Transcription initiation factor TFIID subunit 6 (Taf6) in Drosophila melanogaster

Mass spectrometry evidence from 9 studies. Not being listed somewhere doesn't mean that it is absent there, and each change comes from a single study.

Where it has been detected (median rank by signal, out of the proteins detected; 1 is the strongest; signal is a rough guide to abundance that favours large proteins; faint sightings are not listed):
  S2R+ cells [no. 2700 of 4200 (1 study)]
  prepupa [no. 3900 of 6900 (1 study)]
  larva [no. 3500 of 5000 (1 study)]
  head [no. 4100 of 6200 (2 studies, 3600 to 4500)]

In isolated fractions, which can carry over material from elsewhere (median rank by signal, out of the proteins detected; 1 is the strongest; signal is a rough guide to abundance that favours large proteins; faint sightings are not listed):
  embryo, nuclear matrix [no. 170 of 1300 (1 study)]
  embryo, nucleus [no. 490 of 3600 (1 study)]
  Kc167 cells, nucleus [no. 580 of 3600 (1 study)]

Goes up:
  Fl(2)d knockdown vs lacZ control knockdown [Drosophila S2R+ cells]: 1.5× (n=4)

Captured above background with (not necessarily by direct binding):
  NTAP-Ph pull-down vs mock pull-down [anti-protein A pull-downs from cryo-milled Drosophila melanogaster embryos]: 2.8× (n=3)
  hangover-FLAG anti-FLAG IP vs untagged control anti-FLAG IP [nuclear extracts of Drosophila S2 cells]: 5.5× (n=3)
  hangover-GFP anti-GFP IP vs untagged control anti-GFP IP [nuclear extracts of Drosophila S2 cells]: 9× (n=3)